# CLTC (Clathrin heavy chain), Sus scrofa

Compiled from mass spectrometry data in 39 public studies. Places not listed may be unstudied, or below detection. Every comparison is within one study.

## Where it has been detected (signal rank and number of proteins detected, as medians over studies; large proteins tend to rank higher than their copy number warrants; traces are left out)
- cerebral cortex; #14 of 4600 (1 study)
- caudate nucleus; #18 of 5100 (1 study)
- oocytes; #11 of 1700 (1 study)
- kidney; #27 of 3300 (1 study)
- IPEC-J2 cells (Sus scrofa with Salmonella enterica); #28 of 2100 (1 study)
- IPEC-J2 cells; #28 of 2000 (1 study)
- anterior pituitary cells; #54 of 6400 (1 study)
- jejunum (Sus scrofa domesticus with Porcine epidemic diarrhea virus); #25 of 1300 (1 study)
- endometrium; #54 of 5100 (1 study)
- jejunum; #30 of 1300 (1 study)
- glomerulus; #32 of 1400 (1 study)
- lung lower lobe; #52 of 3200 (1 study)
- airway leukocytes; #53 of 2400 (1 study)
- lung upper lobe; #63 of 2900 (1 study)
- granulosa cells; #85 of 3700 (2 studies, 32 to 140)
- pancreatic ductal organoids; #140 of 8300 (1 study)
- ileum; #90 of 3300 (1 study)
- lung; #110 of 4200 (2 studies, 69 to 140)
- peripheral blood mononuclear cells; #100 of 2800 (1 study)
- cecum; #130 of 3500 (1 study)
- duodenum; #130 of 3500 (1 study)
- vocal fold; #90 of 1600 (1 study)
- proximal colon; #140 of 3500 (1 study)
- distal colon; #140 of 3200 (1 study)
- stomach pylorus; #140 of 3000 (1 study)
- lung; #190 of 4600 (1 study)
- stomach fundus; #150 of 2400 (1 study)
- artery; #140 of 2100 (1 study)
- jejunum; #190 of 3500 (1 study)
- pancreas; #280 of 6500 (2 studies, 160 to 400)
- left atrium; #280 of 5200 (1 study)
- bladder urothelium; #86 of 490 (1 study)
- breast; #200 of 2200 (1 study)
- liver; #260 of 3700 (2 studies, 230 to 300)
- right atrium; #350 of 5200 (1 study)
- heart; #180 of 1400 (1 study)
- right ventricle; #380 of 5000 (1 study)
- left ventricle; #410 of 5000 (1 study)
- small intestine submucosa; #220 of 1300 (1 study)
- longissimus dorsi muscle; #450 of 5100 (1 study)
- heart left ventricle; #340 of 2400 (2 studies, 290 to 390)
- heart; #430 of 2400 (1 study)
- skeletal muscle; #530 of 1900 (2 studies, 340 to 720)
- articular cartilage; #320 of 520 (1 study)
- blood plasma; #580 of 1000 (1 study)
- sperm; #960 of 1700 (1 study)
- sperm; #1100 of 1800 (1 study)

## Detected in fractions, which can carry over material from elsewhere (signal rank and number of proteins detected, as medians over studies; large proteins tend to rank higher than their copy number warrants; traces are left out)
- liver, microsomes; #12 of 1600 (1 study)
- gastric parietal cells, tubulovesicles; #68 of 2400 (1 study)
- gastric parietal cells, stimulation-associated vesicles; #71 of 2400 (1 study)
- oviductal fluid, extracellular vesicles; #21 of 180 (1 study)
- liver, microsomes; #79 of 1800 (1 study)
- artery, decellularized extracellular matrix; #93 of 2400 (1 study)
- breast, decellularized extracellular matrix; #100 of 1300 (1 study)
- kidney, cytosol; #260 of 1600 (1 study)